# ribD Riboflavin biosynthesis protein RibD in Bacillus subtilis

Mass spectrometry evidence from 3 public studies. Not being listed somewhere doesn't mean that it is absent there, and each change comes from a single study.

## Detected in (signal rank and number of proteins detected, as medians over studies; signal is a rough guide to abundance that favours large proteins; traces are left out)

• pellicle biofilm  no. 760 of 2500 (1 study)
• spores and germinating cells  no. 790 of 1500 (1 study)
• cultured cells  no. 1100 of 2200 (1 study)

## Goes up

• 20 h vs 8 h of biofilm growth [pellicle biofilm of Bacillus subtilis NCIB 3610]: 2.2-fold (n=3)
• 32 h vs 8 h of biofilm growth [pellicle biofilm of Bacillus subtilis NCIB 3610]: 2.1-fold (n=3)